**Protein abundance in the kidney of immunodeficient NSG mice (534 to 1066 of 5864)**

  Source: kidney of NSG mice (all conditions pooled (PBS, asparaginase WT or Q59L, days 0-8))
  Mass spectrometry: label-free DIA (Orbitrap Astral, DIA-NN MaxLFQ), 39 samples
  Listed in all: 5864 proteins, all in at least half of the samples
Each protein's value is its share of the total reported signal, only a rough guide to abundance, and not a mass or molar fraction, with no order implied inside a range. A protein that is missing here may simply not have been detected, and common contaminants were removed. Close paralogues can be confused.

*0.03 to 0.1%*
ATP-binding cassette sub-family D member 3 (Abcd3); Acyl-coenzyme A thioesterase 13 (Acot13); Peroxisomal acyl-coenzyme A oxidase 2 (Acox2); Lysophosphatidic acid phosphatase type 6 (Acp6); Acyl-coenzyme A synthetase ACSM1, mitochondrial (Acsm1); Alpha-actinin-1 (Actn1); Alkaline phosphatase, tissue-nonspecific isozyme (Alpl); Annexin A6 (Anxa6); V-type proton ATPase subunit D (Atp6v1d); V-type proton ATPase subunit H (Atp6v1h); 2-oxoisovalerate dehydrogenase subunit alpha, mitochondrial (Bckdha); Clathrin interactor 1 (Clint1); ATP-dependent RNA helicase DDX3Y (Ddx3y); Destrin (Dstn); Enoyl-CoA hydratase domain-containing protein 2, mitochondrial (Echdc2); Filamin-A (Flna); Glutamate--cysteine ligase catalytic subunit (Gclc); Phospholipid hydroperoxide glutathione peroxidase GPX4 (Gpx4); Histone H1.2 (H1-2).
Heterogeneous nuclear ribonucleoproteins C1/C2 (Hnrnpc); Heat shock 70 kDa protein 4 (Hspa4); Isocitrate dehydrogenase [NAD] subunit gamma 1, mitochondrial (Idh3g); Iron-sulfur cluster assembly enzyme ISCU (Iscu); Ketohexokinase (Khk); Far upstream element-binding protein 2 (Khsrp); Plastin-2 (Lcp1); Lon protease homolog, mitochondrial (Lonp1); Core histone macro-H2A.1 (Macroh2a1); Mitochondrial amidoxime reducing component 2 (Mtarc2); Pyridoxal phosphate homeostasis protein (Plpbp); Plastin-1 (Pls1); Proteasome subunit alpha type-5 (Psma5); Ribonuclease inhibitor (Rnh1); Large ribosomal subunit protein eL21 (Rpl21); Large ribosomal subunit protein uL23 (Rpl23a); Small ribosomal subunit protein uS13 (Rps18); Small ribosomal subunit protein eS19 (Rps19); Small ribosomal subunit protein eS6 (Rps6).
Small ribosomal subunit protein eS8 (Rps8); Splicing factor, proline- and glutamine-rich (Sfpq); S-phase kinase-associated protein 1 (Skp1); Electrogenic aspartate/glutamate antiporter SLC25A13, mitochondrial (Slc25a13); Sorting nexin-2 (Snx2); Tubulointerstitial nephritis antigen-like (Tinag); Methyltransferase like 7A1 (Tmt1a); Tropomyosin beta chain (Tpm2); Ubiquitin-conjugating enzyme E2 N (Ube2n).

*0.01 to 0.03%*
Kynurenine/alpha-aminoadipate aminotransferase, mitochondrial (Aadat); Alanine--tRNA ligase, cytoplasmic (Aars1); Isobutyryl-CoA dehydrogenase, mitochondrial (Acad8); Complex I assembly factor ACAD9, mitochondrial (Acad9); Short/branched chain specific acyl-CoA dehydrogenase, mitochondrial (Acadsb); Angiotensin-converting enzyme (Ace); ATP-citrate synthase (Acly); Acyl-coenzyme A amino acid N-acyltransferase 2 (Acnat2); Low molecular weight phosphotyrosine protein phosphatase (Acp1); Long-chain-fatty-acid--CoA ligase 1 (Acsl1); Acyl-coenzyme A synthetase ACSM5, mitochondrial (Acsm5); Actin-related protein 3 (Actr3); Acylphosphatase-2 (Acyp2); Alpha-adducin (Add1); Gamma-adducin (Add3); Hydroxyacid-oxoacid transhydrogenase, mitochondrial (Adhfe1); Acireductone dioxygenase (Adi1).
Adenosine kinase (Adk); Adenylosuccinate synthetase isozyme 2 (Adss2); Kynurenine formamidase (Afmid); Alkyldihydroxyacetonephosphate synthase, peroxisomal (Agps); Allograft inflammatory factor 1-like (Aif1l); Adenylate kinase isoenzyme 1 (Ak1); aldose reductase (Akr1b10); Aldo-keto reductase family 1 member B7 (Akr1b7); Aldehyde dehydrogenase family 3 member A2 (Aldh3a2); Succinate-semialdehyde dehydrogenase, mitochondrial (Aldh5a1); Alpha-methylacyl-CoA racemase (Amacr); N-acetylglucosamine-6-phosphate deacetylase (Amdhd2); Ankyrin-3 (Ank3); Acidic leucine-rich nuclear phosphoprotein 32 family member B (Anp32b); Annexin A11 (Anxa11); Annexin A2 (Anxa2); Annexin A3 (Anxa3).
Annexin A4 (Anxa4); Annexin A7 (Anxa7); AP-1 complex subunit mu-1 (Ap1m1); AP-2 complex subunit alpha-1 (Ap2a1); AP-2 complex subunit alpha-2 (Ap2a2); AP-2 complex subunit mu (Ap2m1); Serum amyloid P-component (Apcs); Apolipoprotein E (Apoe); Beta-2-glycoprotein 1 (Apoh); MICOS complex subunit Mic26 (Apoo); MICOS complex subunit Mic27 (Apool); Adenine phosphoribosyltransferase (Aprt); ADP-ribosylation factor-like protein 1 (Arl1); Actin-related protein 2/3 complex subunit 1A (Arpc1a); Actin-related protein 2/3 complex subunit 5 (Arpc5); Actin-related protein 2/3 complex subunit 5-like protein (Arpc5l); Aspartate dehydrogenase domain-containing protein (Aspdh).
Bifunctional purine biosynthesis protein ATIC (Atic); Sarcoplasmic/endoplasmic reticulum calcium ATPase 2 (Atp2a2); V-type proton ATPase 116 kDa subunit a 4 (Atp6v0a4); V-type proton ATPase subunit d 1 (Atp6v0d1); V-type proton ATPase subunit C 1 (Atp6v1c1); V-type proton ATPase subunit G 3 (Atp6v1g3); Methylglutaconyl-CoA hydratase, mitochondrial (Auh); Zinc-alpha-2-glycoprotein (Azgp1); Beta-2-microglobulin (B2m); cDNA sequence BC034090 (BC034090); Basal cell adhesion molecule (Bcam); Branched-chain-amino-acid aminotransferase, mitochondrial (Bcat2); Biglycan (Bgn); BH3-interacting domain death agonist (Bid); Bleomycin hydrolase (Blmh); Biliverdin reductase A (Blvra); Flavin reductase (NADPH) (Blvrb).
Barttin (Bsnd); Calumenin (Calu); Calnexin (Canx); Adenylyl cyclase-associated protein 1 (Cap1); Calpain small subunit 1 (Capns1); Caprin-1 (Caprin1); F-actin-capping protein subunit alpha-1 (Capza1); F-actin-capping protein subunit beta (Capzb); Calcium-regulated heat stable protein 1 (Carhsp1); Carbonyl reductase [NADPH] 1 (Cbr1); Chromobox protein homolog 1 (Cbx1); Copper chaperone for superoxide dismutase (Ccs); T-complex protein 1 subunit gamma (Cct3); T-complex protein 1 subunit delta (Cct4); T-complex protein 1 subunit epsilon (Cct5); T-complex protein 1 subunit zeta (Cct6a); T-complex protein 1 subunit eta (Cct7).
T-complex protein 1 subunit theta (Cct8); Platelet glycoprotein 4 (Cd36); Cell division control protein 42 homolog (Cdc42); Carboxylic ester hydrolase (Ces1b); Complement factor H (Cfh); Cingulin-like protein 1 (Cgnl1); Cold-inducible RNA-binding protein (Cirbp); Chloride intracellular channel protein 4 (Clic4); ATP-dependent Clp protease proteolytic subunit, mitochondrial (Clpp); Collectrin (Cltrn); Clusterin (Clu); Beta-Ala-His dipeptidase (Cndp1); Calponin-3 (Cnn3); Protein canopy homolog 2 (Cnpy2); Cytochrome c oxidase assembly factor 3 homolog, mitochondrial (Coa3); Cordon-bleu protein-like 1 (Cobll1); Collagen alpha-1(XIV) chain (Col14a1).
Collagen alpha-1(XV) chain (Col15a1); Collagen alpha-1(XVIII) chain (Col18a1); Collagen alpha-1(I) chain (Col1a1); Collagen alpha-2(I) chain (Col1a2); Collagen alpha-2(IV) chain (Col4a2); Coatomer subunit alpha (Copa); Coatomer subunit beta (Copb1); Coatomer subunit beta' (Copb2); Coatomer subunit epsilon (Cope); Atypical kinase COQ8A, mitochondrial (Coq8a); Ubiquinone biosynthesis protein COQ9, mitochondrial (Coq9); Coronin-1C (Coro1c); Ceruloplasmin (Cp); Carboxypeptidase Q (Cpq); Carnitine O-palmitoyltransferase 1, liver isoform (Cpt1a); Carnitine O-acetyltransferase (Crat); Adapter molecule crk (Crk).
Cysteine and glycine-rich protein 1 (Csrp1); Cysteine and glycine-rich protein 2 (Csrp2); Catenin alpha-1 (Ctnna1); Alpha-catulin (Ctnnal1); Cathepsin Z (Ctsz); Cytochrome c1, heme protein, mitochondrial (Cyc1); Cytochrome P450 2E1 (Cyp2e1); Cytochrome P450 2J5 (Cyp2j5); Small ribosomal subunit protein mS29 (Dap3); Aspartate--tRNA ligase, cytoplasmic (Dars1); Dynactin subunit 2 (Dctn2); L-xylulose reductase (Dcxr); DNA damage-binding protein 1 (Ddb1); Dolichyl-diphosphooligosaccharide--protein glycosyltransferase 48 kDa subunit (Ddost); Probable ATP-dependent RNA helicase DDX17 (Ddx17); Spliceosome RNA helicase Ddx39b (Ddx39b); Probable ATP-dependent RNA helicase DDX5 (Ddx5).
Dehydrogenase/reductase SDR family member 1 (Dhrs1); 2-oxoadipate dehydrogenase complex component E1 (Dhtkd1); Dimethylglycine dehydrogenase, mitochondrial (Dmgdh); Dematin (Dmtn); DnaJ homolog subfamily A member 2 (Dnaja2); DnaJ homolog subfamily A member 3, mitochondrial (Dnaja3); DnaJ homolog subfamily C member 3 (Dnajc3); Dipeptidyl peptidase 2 (Dpp7); Dihydropyrimidinase-related protein 2 (Dpysl2); Dynein light chain roadblock-type 1 (Dynlrb1); Enoyl-CoA hydratase domain-containing protein 3, mitochondrial (Echdc3); Enoyl-CoA delta isomerase 3, peroxisomal (Eci3); Early endosome antigen 1 (Eea1); Elongation factor 1-beta (Eef1b); Elongation factor 1-gamma (Eef1g); EH domain-containing protein 3 (Ehd3); EH domain-containing protein 4 (Ehd4).
Eukaryotic translation initiation factor 1 (Eif1); Eukaryotic translation initiation factor 2 subunit 1 (Eif2s1); Eukaryotic translation initiation factor 2 subunit 2 (Eif2s2); Eukaryotic translation initiation factor 3 subunit A (Eif3a); Eukaryotic translation initiation factor 3 subunit B (Eif3b); Eukaryotic translation initiation factor 3 subunit G (Eif3g); Eukaryotic translation initiation factor 3 subunit J-A (Eif3j1/Eif3j2); Eukaryotic initiation factor 4A-II (Eif4a2); Eukaryotic translation initiation factor 4E (Eif4e); Eukaryotic translation initiation factor 4H (Eif4h); Eukaryotic translation initiation factor 5 (Eif5); Eukaryotic translation initiation factor 5A-1 (Eif5a); Eukaryotic translation initiation factor 6 (Eif6); ELAV-like protein 1 (Elavl1); Elongin-B (Elob); Glutamyl aminopeptidase (Enpep); Band 4.1-like protein 3 (Epb41l3).
Bifunctional glutamate/proline--tRNA ligase (Eprs1); Epidermal growth factor receptor kinase substrate 8-like protein 2 (Eps8l2); Enhancer of rudimentary homolog (Erh); Erlin-2 (Erlin2); Endoplasmic reticulum resident protein 29 (Erp29); Oxaloacetate tautomerase Fahd2a, mitochondrial (Fahd2a); Protein FAM136A (Fam136a); Phenylalanine--tRNA ligase beta subunit (Farsb); rRNA 2'-O-methyltransferase fibrillarin (Fbl); Fetuin-B (Fetub); Fibroblast growth factor 1 (Fgf1); Four and a half LIM domains protein 1 (Fhl1); Mitochondrial fission 1 protein (Fis1); Peptidyl-prolyl cis-trans isomerase FKBP2 (Fkbp2); Peptidyl-prolyl cis-trans isomerase FKBP3 (Fkbp3); Peptidyl-prolyl cis-trans isomerase FKBP4 (Fkbp4); Flavin-containing monooxygenase 1 (Fmo1).
Fibronectin (Fn1); Far upstream element-binding protein 1 (Fubp1); Sodium/potassium-transporting ATPase subunit gamma (Fxyd2); Ras GTPase-activating protein-binding protein 1 (G3bp1); Galactokinase (Galk1); Neutral alpha-glucosidase AB (Ganab); Growth arrest-specific protein 2 (Gas2); Glutamate--cysteine ligase regulatory subunit (Gclm); Rab GDP dissociation inhibitor alpha (Gdi1); ATPase GET3 (Get3); FAD-linked sulfhydryl oxidase ALR (Gfer); GTPase IMAP family member 4 (Gimap4); PDZ domain-containing protein GIPC2 (Gipc2); Glutaredoxin-1 (Glrx); Glutaredoxin-3 (Glrx3); Glutamine synthetase (Glul); Guanine nucleotide-binding protein G(I)/G(S)/G(T) subunit beta-1 (Gnb1).
Dihydroxyacetone phosphate acyltransferase (Gnpat); Glycerol-3-phosphate dehydrogenase 1-like protein (Gpd1l); Glycerol-3-phosphate dehydrogenase, mitochondrial (Gpd2); Gephyrin (Gphn); Eukaryotic peptide chain release factor GTP-binding subunit ERF3A (Gspt1); Glutathione S-transferase A1 (Gsta1); Glutathione S-transferase A3 (Gsta3); Glutathione S-transferase Mu 2 (Gstm2); Glutathione S-transferase Mu 5 (Gstm5); Glutathione S-transferase theta-1 (Gstt1); 3-hydroxyanthranilate 3,4-dioxygenase (Haao); Haloacid dehalogenase-like hydrolase domain-containing protein 2 (Hdhd2); Haloacid dehalogenase-like hydrolase domain-containing protein 3 (Hdhd3); Vigilin (Hdlbp); Hexokinase-1 (Hk1); Heterogeneous nuclear ribonucleoprotein A0 (Hnrnpa0); Heterogeneous nuclear ribonucleoprotein H (Hnrnph1).
Heterogeneous nuclear ribonucleoprotein L (Hnrnpl); Heterogeneous nuclear ribonucleoprotein U (Hnrnpu); 4-hydroxy-2-oxoglutarate aldolase, mitochondrial (Hoga1); 4-hydroxyphenylpyruvate dioxygenase (Hpd); Hypoxanthine-guanine phosphoribosyltransferase (Hprt1); 11-beta-hydroxysteroid dehydrogenase type 2 (Hsd11b2); (3R)-3-hydroxyacyl-CoA dehydrogenase (Hsd17b8); Hydroxysteroid dehydrogenase-like protein 2 (Hsdl2); Heat shock 70 kDa protein 1B (Hspa1b/Hspa1a); Heat shock protein 105 kDa (Hsph1); Hypoxia up-regulated protein 1 (Hyou1); Isoamyl acetate-hydrolyzing esterase 1 homolog (Iah1); Isoleucine--tRNA ligase, mitochondrial (Iars2); Insulin-like growth factor-binding protein 7 (Igfbp7); Scaffold protein ILK (Ilk); Inositol monophosphatase 1 (Impa1); Ubiquitin-like protein ISG15 (Isg15).
Integrin beta-1 (Itgb1); Inter alpha-trypsin inhibitor, heavy chain 4 (Itih4); Krev interaction trapped protein 1 (Krit1); Keratin, type I cytoskeletal 18 (Krt18); Keratin, type II cytoskeletal 7 (Krt7); Keratin, type II cytoskeletal 8 (Krt8); Kynurenine--oxoglutarate transaminase 1 (Kyat1); Ragulator complex protein LAMTOR5 (Lamtor5); Legumain (Lgmn); Lysosomal acid lipase/cholesteryl ester hydrolase (Lipa); Lamin-B1 (Lmnb1); Lamin-B2 (Lmnb2); LIM domain only 7 (Lmo7); Lipoma-preferred partner homolog (Lpp); Alpha-2-macroglobulin receptor-associated protein (Lrpap1); Leucine-rich PPR motif-containing protein, mitochondrial (Lrpprc); U6 snRNA-associated Sm-like protein LSm3 (Lsm3).
Leukotriene A-4 hydrolase (Lta4h); Lumican (Lum); Acyl-protein thioesterase 1 (Lypla1); Protein LZIC (Lzic); Microtubule-associated protein 4 (Map4); Myristoylated alanine-rich C-kinase substrate (Marcks); S-adenosylmethionine synthase isoform type-2 (Mat2a); Multiple coagulation factor deficiency protein 2 homolog (Mcfd2); Meprin A subunit beta (Mep1b); LRP chaperone MESD (Mesd); Methyltransferase-like 26 (Mettl26); Inositol oxygenase (Miox); MISP family member 3 (Misp3); Protein MIX23 (Mix23); 55 kDa erythrocyte membrane protein (Mpp1); ATP synthase F(0) complex subunit 8 (Mtatp8); Protein LYRIC (Mtdh).
Metaxin-1 (Mtx1); Major urinary protein 3 (Mup3); c-Myc-binding protein (Mycbp); Myeloid-derived growth factor (Mydgf); Myosin light chain kinase, smooth muscle (Mylk); Unconventional myosin-Ic (Myo1c); Unconventional myosin-Id (Myo1d); Unconventional myosin-VI (Myo6); NAD kinase 2, mitochondrial (Nadk2); Nucleosome assembly protein 1-like 1 (Nap1l1); Nucleosome assembly protein 1-like 4 (Nap1l4); Alpha-soluble NSF attachment protein (Napa); Napsin-A (Napsa); ATP-dependent (S)-NAD(P)H-hydrate dehydratase (Naxd); F-box only protein 50 (Nccrp1); NADH dehydrogenase [ubiquinone] 1 alpha subcomplex subunit 11 (Ndufa11); NADH dehydrogenase [ubiquinone] 1 alpha subcomplex assembly factor 2 (Ndufaf2).
NADH dehydrogenase [ubiquinone] 1 beta subcomplex subunit 4 (Ndufb4); NADH dehydrogenase [ubiquinone] 1 subunit C2 (Ndufc2); NADH dehydrogenase [ubiquinone] iron-sulfur protein 5 (Ndufs5); Cysteine desulfurase (Nfs1); NFU1 iron-sulfur cluster scaffold homolog, mitochondrial (Nfu1); Na(+)/H(+) exchange regulatory cofactor NHE-RF2 (Nherf2); Nidogen-1 (Nid1); Protein NipSnap homolog 2 (Nipsnap2); Deaminated glutathione amidase (Nit1); Omega-amidase NIT2 (Nit2); Non-POU domain-containing octamer-binding protein (Nono); Probable aminopeptidase NPEPL1 (Npepl1); Sterol-4-alpha-carboxylate 3-dehydrogenase, decarboxylating (Nsdhl); Vesicle-fusing ATPase (Nsf); 5'(3')-deoxyribonucleotidase, cytosolic type (Nt5c); Nuclear migration protein nudC (Nudc); Ornithine aminotransferase, mitochondrial (Oat).
Dynamin-like GTPase OPA1, mitochondrial (Opa1); 5-oxoprolinase (Oplah); Proliferation-associated protein 2G4 (Pa2g4); Polyadenylate-binding protein 1 (Pabpc1); Platelet-activating factor acetylhydrolase IB subunit beta (Pafah1b1); Platelet-activating factor acetylhydrolase IB subunit alpha2 (Pafah1b2); Bifunctional phosphoribosylaminoimidazole carboxylase/phosphoribosylaminoimidazole succinocarboxamide synthetase (Paics); PALM2-AKAP2 fusion protein (Pakap); Paralemmin-1 (Palm); Bifunctional 3'-phosphoadenosine 5'-phosphosulfate synthase 1 (Papss1); Bifunctional 3'-phosphoadenosine 5'-phosphosulfate synthase 2 (Papss2); Parkinson disease protein 7 homolog (Park7); Poly(rC)-binding protein 2 (Pcbp2); Programmed cell death protein 5 (Pdcd5); Pyruvate dehydrogenase protein X component, mitochondrial (Pdhx); Protein disulfide-isomerase A6 (Pdia6); PDZ and LIM domain protein 5 (Pdlim5).
Pyridoxal kinase (Pdxk); Astrocytic phosphoprotein PEA-15 (Pea15); Prefoldin subunit 1 (Pfdn1); Prefoldin subunit 2 (Pfdn2); Profilin-2 (Pfn2); Phosphoglycerate mutase 2 (Pgam2); 6-phosphogluconate dehydrogenase, decarboxylating (Pgd); Phosphoglucomutase-1 (Pgm1); Glycerol-3-phosphate phosphatase (Pgp); Phytanoyl-CoA dioxygenase, peroxisomal (Phyh); Plastin-3 (Pls3); N-fatty-acyl-amino acid synthase/hydrolase PM20D1 (Pm20d1); Mitochondrial-processing peptidase subunit alpha (Pmpca); Mitochondrial-processing peptidase subunit beta (Pmpcb); Pyridoxine-5'-phosphate oxidase (Pnpo); NADPH--cytochrome P450 reductase (Por); Protein phosphatase 1B (Ppm1b).
Protein phosphatase 1 regulatory subunit 1A (Ppp1r1a); Serine/threonine-protein phosphatase 2A 65 kDa regulatory subunit A alpha isoform (Ppp2r1a); cAMP-dependent protein kinase type II-alpha regulatory subunit (Prkar2a); Proline dehydrogenase 1, mitochondrial (Prodh); Proteasome subunit alpha type-1 (Psma1); Proteasome subunit alpha type-3 (Psma3); Proteasome subunit alpha type-4 (Psma4); Proteasome subunit alpha type-6 (Psma6); Proteasome subunit beta type-1 (Psmb1); Proteasome subunit beta type-4 (Psmb4); Proteasome subunit beta type-5 (Psmb5); Proteasome subunit beta type-6 (Psmb6); 26S proteasome regulatory subunit 7 (Psmc2); 26S proteasome regulatory subunit 6A (Psmc3); 26S proteasome regulatory subunit 6B (Psmc4); 26S proteasome regulatory subunit 8 (Psmc5); 26S proteasome non-ATPase regulatory subunit 14 (Psmd14).
26S proteasome non-ATPase regulatory subunit 2 (Psmd2); 26S proteasome non-ATPase regulatory subunit 7 (Psmd7); Proteasome activator complex subunit 1 (Psme1); Prostaglandin E synthase 3 (Ptges3); Prostaglandin reductase-3 (Ptgr3); Pyridine nucleotide-disulfide oxidoreductase domain-containing protein 2 (Pyroxd2); Nicotinate-nucleotide pyrophosphorylase [carboxylating] (Qprt); Ras-related protein Rab-14 (Rab14); Ras-related protein Rab-5A (Rab5a); Ras-related protein Rab-6A (Rab6a); Ras-related protein Rab-7a (Rab7a); Guanine nucleotide exchange factor MSS4 (Rabif); Ran-specific GTPase-activating protein (Ranbp1); Ras-related protein Rap-1b (Rap1b); Serine hydrolase RBBP9 (Rbbp9); RNA-binding protein 3 (Rbm3); RNA-binding motif protein, X chromosome (Rbmx).
N-acylglucosamine 2-epimerase (Renbp); Aminopeptidase B (Rnpep); Large ribosomal subunit protein uL16 (Rpl10); Large ribosomal subunit protein uL1 (Rpl10a); Large ribosomal subunit protein uL11 (Rpl12); Large ribosomal subunit protein eL15 (Rpl15); Large ribosomal subunit protein uL24 (Rpl26); Large ribosomal subunit protein eL27 (Rpl27); Large ribosomal subunit protein eL28 (Rpl28); Large ribosomal subunit protein eL30 (Rpl30); Large ribosomal subunit protein uL29 (Rpl35); Large ribosomal subunit protein eL33 (Rpl35a); Large ribosomal subunit protein eL36 (Rpl36); Large ribosomal subunit protein eL38 (Rpl38); Large ribosomal subunit protein uL30 (Rpl7); Large ribosomal subunit protein uL2 (Rpl8); Large ribosomal subunit protein uL6 (Rpl9).
Dolichyl-diphosphooligosaccharide--protein glycosyltransferase subunit 1 (Rpn1); Dolichyl-diphosphooligosaccharide--protein glycosyltransferase subunit 2 (Rpn2); Small ribosomal subunit protein eS4 (Rps4x); Small ribosomal subunit protein eS7 (Rps7); Ribosome-binding protein 1 (Rrbp1); Ras suppressor protein 1 (Rsu1); Protein S100-A10 (S100a10); Small COPII coat GTPase SAR1B (Sar1b); Selenocysteine lyase (Scly); Protein transport protein Sec31A (Sec31a); Septin-11 (Septin11); SERPINE1 mRNA-binding protein 1 (Serbp1); Alpha-1-antitrypsin 1-4 (Serpina1d); Serpin H1 (Serpinh1); Splicing factor 3B subunit 2 (Sf3b2); Sideroflexin-1 (Sfxn1); Small glutamine-rich tetratricopeptide repeat-containing protein alpha (Sgta).
SH3 domain-binding glutamic acid-rich-like protein 2 (Sh3bgrl2); Serine hydroxymethyltransferase, cytosolic (Shmt1); Solute carrier family 12 member 1 (Slc12a1); Tricarboxylate transport protein, mitochondrial (Slc25a1); Mitochondrial dicarboxylate carrier (Slc25a10); Electrogenic aspartate/glutamate antiporter SLC25A12, mitochondrial (Slc25a12); Solute carrier family 2, facilitated glucose transporter member 2 (Slc2a2); Sodium-dependent phosphate transport protein 2A (Slc34a1); Zinc transporter ZIP11 (Slc39a11); Amino acid transporter heavy chain SLC3A1 (Slc3a1); Amino acid transporter heavy chain SLC3A2 (Slc3a2); Band 3 anion transport protein (Slc4a1); Sodium-coupled monocarboxylate transporter 2 (Slc5a12); Sodium-dependent neutral amino acid transporter B(0)AT1 (Slc6a19); Cyclic GMP-AMP phosphodiesterase SMPDL3A (Smpdl3a); Staphylococcal nuclease domain-containing protein 1 (Snd1); U1 small nuclear ribonucleoprotein 70 kDa (Snrnp70).
Small nuclear ribonucleoprotein Sm D2 (Snrpd2); Sorting nexin-1 (Snx1); Sorting nexin-3 (Snx3); Sorting nexin-5 (Snx5); Sorting nexin-6 (Snx6); Extracellular superoxide dismutase [Cu-Zn] (Sod3); Sorbin and SH3 domain-containing protein 2 (Sorbs2); Sepiapterin reductase (Spr); Spectrin alpha chain, erythrocytic 1 (Spta1); Sulfide:quinone oxidoreductase, mitochondrial (Sqor); Serine/arginine-rich splicing factor 3 (Srsf3); Serine/arginine-rich splicing factor 4 (Srsf4); Translocon-associated protein subunit alpha (Ssr1); Signal transducer and activator of transcription 5A (Stat5a); Stathmin (Stmn1); Activated RNA polymerase II transcriptional coactivator p15 (Sub1); Small ubiquitin-related modifier 2 (Sumo2).
Sulfite oxidase, mitochondrial (Suox); Sushi domain-containing protein 2 (Susd2); Transgelin (Tagln); T-complex protein 1 subunit alpha (Tcp1); Serotransferrin (Tf); TFG protein (Tfg); Novel Thioesterase superfamily domain and Saposin A-type domain containing protein (0610012H03Rik) (Them7); Thyroid hormone receptor-associated protein 3 (Thrap3); Mitochondrial import inner membrane translocase subunit Tim10 (Timm10); Mitochondrial import inner membrane translocase subunit Tim13 (Timm13); Mitochondrial import inner membrane translocase subunit Tim8 A (Timm8a1); Tropomodulin-3 (Tmod3); Lamina-associated polypeptide 2, isoforms alpha/zeta (Tmpo); 182 kDa tankyrase-1-binding protein (Tnks1bp1); Tensin-1 (Tns1); Mitochondrial import receptor subunit TOM22 homolog (Tomm22); Tumor protein D52 (Tpd52).
Tumor protein D54 (Tpd52l2); Tripeptidyl-peptidase 1 (Tpp1); Transcription intermediary factor 1-beta (Trim28); Tetratricopeptide repeat protein 36 (Ttc36); Tetratricopeptide repeat protein 38 (Ttc38); Tubulin beta-5 chain (Tubb5); Twinfilin-1 (Twf1); Thioredoxin, mitochondrial (Txn2); Thioredoxin domain-containing protein 5 (Txndc5); Ubiquitin-conjugating enzyme E2 L3 (Ube2l3); Ubiquitin-conjugating enzyme E2 variant 2 (Ube2v2); UDP-glucose 6-dehydrogenase (Ugdh); UDP-glucuronosyltransferase 1A7 (Ugt1a7); Beta-ureidopropionase (Upb1); Vesicle-associated membrane protein 8 (Vamp8); Non-selective voltage-gated ion channel VDAC2 (Vdac2); Non-selective voltage-gated ion channel VDAC3 (Vdac3).
Vacuolar protein sorting-associated protein 26A (Vps26a); Vacuolar protein sorting-associated protein 35 (Vps35); von Willebrand factor A domain-containing protein 8 (Vwa8); WASH complex subunit 5 (Washc5); Xaa-Pro aminopeptidase 1 (Xpnpep1); Xylulose kinase (Xylb); 14-3-3 protein eta (Ywhah); 14-3-3 protein theta (Ywhaq); BUB3-interacting and GLEBS motif-containing protein ZNF207 (Znf207); Zyxin (Zyx).